Trp99p (TRP99), Candida albicans [A0A1D8PDN3]

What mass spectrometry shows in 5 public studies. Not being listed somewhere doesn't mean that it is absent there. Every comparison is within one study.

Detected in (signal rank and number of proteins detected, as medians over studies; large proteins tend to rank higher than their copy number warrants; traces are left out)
- cultured cells: #1400 of 3600 (3 studies, 490 to 1400)
- bone marrow-derived macrophages (Mus musculus with Candida albicans): #2700 of 9300 (1 study)

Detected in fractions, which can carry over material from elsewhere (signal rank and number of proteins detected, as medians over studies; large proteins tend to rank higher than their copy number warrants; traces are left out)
- cultured cells, mitochondria: #130 of 2000 (1 study)

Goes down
- Spider medium vs YNB minimal medium, in Candida albicans SC5314 cells: 3-fold (n=4)